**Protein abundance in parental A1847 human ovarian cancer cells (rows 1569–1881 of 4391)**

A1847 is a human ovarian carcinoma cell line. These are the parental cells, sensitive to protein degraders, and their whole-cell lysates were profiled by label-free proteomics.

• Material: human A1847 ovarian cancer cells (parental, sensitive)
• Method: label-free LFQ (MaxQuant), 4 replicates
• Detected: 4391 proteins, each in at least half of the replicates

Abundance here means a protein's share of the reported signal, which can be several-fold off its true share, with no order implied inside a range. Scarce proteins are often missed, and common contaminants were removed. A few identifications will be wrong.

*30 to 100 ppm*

• AAAS
• ABHD10
• ACAD9
• ACOT9
• ADAR
• ADD3
• ADRM1
• AFDN
• AFG2A
• AJUBA
• AK6
• ALDH1B1
• ANAPC1
• ANKLE2
• AP1G1
• AP3M1
• APPL1
• ARHGAP29
• ARL8B
• ASNS
• ATAD2
• ATAD3A
• ATP5ME
• ATP6V1E1
• ATRIP
• ATXN2
• AXL
• BCLAF1
• CBL
• CCDC50
• CCNB1
• CD109
• CD81
• CD9
• CDA
• CDC27
• CDC73
• CEBPZ
• CHAMP1
• CHCHD2/CHCHD2P9
• CHD2
• CHMP5
• CHTOP
• CIAO2B
• CIAO3
• CLPP
• CLPTM1
• CNOT9
• CNP
• COA4
• COL1A1
• COPG2
• COPS5
• COX17
• CRABP2
• CRIP2
• CSNK1A1
• CTSC
• CUL3
• CUSTOS
• CYB5A
• DAG1
• DCTD
• DCTN3
• DDAH1
• DDX10
• DDX47
• DECR1
• DHCR24
• DHX38
• DIABLO
• DIMT1
• DLG1
• DLGAP5
• DNAJB6
• DOCK7
• DRAP1
• DSTN
• ECH1
• ECI2
• EEA1
• EML4
• ERC1
• ESYT2
• EXOC3
• EXOC4
• EXOSC2
• EXOSC7
• EXOSC8
• F3
• FHL1
• GATAD2B
• GEMIN4
• GET4
• GFUS
• GIPC1
• GNPNAT1
• GORASP2
• GPC1
• GPS1
• GSN
• GSTK1
• H1-10
• HDAC2
• HDHD5
• HEXB
• HIBCH
• HIGD2A
• HINT2
• HMGCS1
• HMGN1
• HSD17B11
• HSPA13
• HSPA14
• HSPBP1
• HTRA2
• IDH3B
• IFI16
• IFITM3
• INF2
• INPP4B
• INPPL1
• IPO11
• IPO8
• ITGA3
• KIF11
• KIFC1
• KRR1
• L1CAM
• LACTB2
• LAMC1
• LAMTOR5
• LEMD2
• LIN7C
• LRBA
• LSM6
• LUC7L2
• LZTFL1
• M6PR
• MACROD1
• MAGED2
• MAGT1
• MAP2K2
• MAP7D1
• MARCKSL1
• MCMBP
• ME1
• MESD
• MIX23
• MRPL11
• MRPL13
• MRPL4
• MRPL43
• MRPL49
• MRPS18B
• MRPS23
• MTA1
• MTX1
• MYO1E
• NAXE
• NCLN
• NDUFA10
• NDUFA4
• NDUFA8
• NDUFB5
• NDUFS2
• NDUFV2
• NEMF
• NIT2
• NOC3L
• NOP16
• NOP53
• NUBP2
• NUCB1
• NUDCD2
• NUP37
• NXF1
• OCIAD1
• PAF1
• PAIP1
• PAWR
• PCYT1A
• PDE12
• PEPD
• PHIP
• PITRM1
• PLCG1
• PLEKHG4
• PLOD1
• PLPBP
• PLS1
• PLXNB2
• PMM2
• PMPCB
• POLDIP2
• POLR2E
• PPIL3
• PPP1CB
• PPP1R13L
• PPP1R18
• PPP1R8
• PPP2R2A
• PPP6C
• PQBP1
• PRIM2
• PRKAA1
• PRPF3
• PRRC2A
• PTBP3
• PTPA
• PTPN23
• PTPRF
• PTRH2
• PTRHD1
• PWP2
• QTRT1
• RAB34
• RAB3D
• RABGAP1
• RABGGTA
• RACGAP1
• RBM10
• RBM22
• RBM4
• RBX1
• RELA
• RFTN1
• RIC8A
• RMDN1
• RNPS1
• RPL37A
• RRM2
• RRP1B
• RRP9
• SAMHD1
• SAMM50
• SBNO1
• SCAMP3
• SCYL1
• SDHB
• SEC16A
• SEC63
• SEH1L
• SH3GL1
• SH3PXD2B
• SHMT1
• SHPK
• SKIC2
• SKIC8
• SLC30A7
• SMARCB1
• SMARCC2
• SMARCE1
• SMU1
• SNAP23
• SNRPC
• SNX9
• SPATS2L
• SPCS1
• SPDL1
• SPTLC1
• SRSF10/SRSF12
• SRSF11
• SRSF6
• STAM
• STX12
• STX5
• STXBP6
• SUMO1
• SUPT6H
• SUPV3L1
• SURF4
• TACC1
• TACC3
• TACO1
• TBCE
• TEX10
• THOC2
• THOP1
• TIMM50
• TIMM8A
• TM9SF4
• TMEM165
• TNPO2
• TOR1AIP1
• TP53I3
• TRIM33
• TRIP10
• TRIP12
• TSPYL5
• TUBB2B
• TXNDC12
• UBE2O
• UBE2S
• UBLCP1
• UBTF
• UCK2
• UQCR10
• USP15
• UTP14A
• VASP
• VPS28
• VPS4A
• VRK1
• WDR12
• WDR5
• WDR77
• WNK1
• YKT6
• YTHDF3
• ZC3H14
• ZCCHC8
• ZNF185